Plasma extracellular vesicle proteins five days after partial hepatectomy in human liver cancer patients with versus without post-hepatectomy liver failure

Patients with hepatocellular carcinoma underwent partial liver resection, and extracellular vesicles were pelleted from their plasma by ultracentrifugation. Post-hepatectomy liver failure is defined by bilirubin and prothrombin time that remain abnormal on the fifth day after surgery. This comparison sets vesicle pellets from patients who developed liver failure against those from matched patients who recovered without complications, both sampled five days after surgery.

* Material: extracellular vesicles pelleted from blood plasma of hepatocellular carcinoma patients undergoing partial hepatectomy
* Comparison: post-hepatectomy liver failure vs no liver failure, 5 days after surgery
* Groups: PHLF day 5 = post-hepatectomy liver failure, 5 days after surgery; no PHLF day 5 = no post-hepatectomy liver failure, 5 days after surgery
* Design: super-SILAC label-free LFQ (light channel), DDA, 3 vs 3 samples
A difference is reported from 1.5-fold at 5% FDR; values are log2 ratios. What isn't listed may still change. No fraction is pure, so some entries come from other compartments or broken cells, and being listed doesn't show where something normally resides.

Of 893 proteins compared, none was higher and 1 lower in “PHLF day 5” than in “no PHLF day 5”.

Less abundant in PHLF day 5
* CD5L – CD5 antigen-like  -2.2

CD5 antigen-like is a secreted protein made mainly by tissue macrophages, including Kupffer cells of the liver, and circulates largely bound to IgM. Only a few patients were compared in each group, so differences between individuals can weigh heavily.